== TCA-cycle organic acids in mouse spinal cord after a high-fat versus a low-fat diet ==

Adult female C57BL/6J mice were fed either a high-fat or a low-fat defined diet for about seven weeks, and snap-frozen pieces of spinal cord were analysed by gas chromatography–mass spectrometry for TCA-cycle organic acids, lactate, glutamate and aspartate. The project asks whether dietary fat, which myelin needs in large amounts, affects the metabolism of the spinal cord and its repair after injury. Whether these animals had a spinal cord injury is not stated.

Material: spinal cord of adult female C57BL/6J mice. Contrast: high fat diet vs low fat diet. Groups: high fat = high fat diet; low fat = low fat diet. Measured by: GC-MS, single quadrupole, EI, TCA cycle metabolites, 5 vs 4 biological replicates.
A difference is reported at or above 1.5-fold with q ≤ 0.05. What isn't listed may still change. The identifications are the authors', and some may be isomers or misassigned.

Of 12 compounds tested, none was higher and 1 lower in “high fat” than in “low fat”.

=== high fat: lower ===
2-Oxoglutaric acid: 1.9-fold, 5/5 agree.

2-Oxoglutarate (alpha-ketoglutarate) is lower with the high-fat diet, and a similar drop is seen with the other fat-rich diets in the same study. 2-Oxoglutarate is a labile keto acid, so differences in sample handling could also contribute.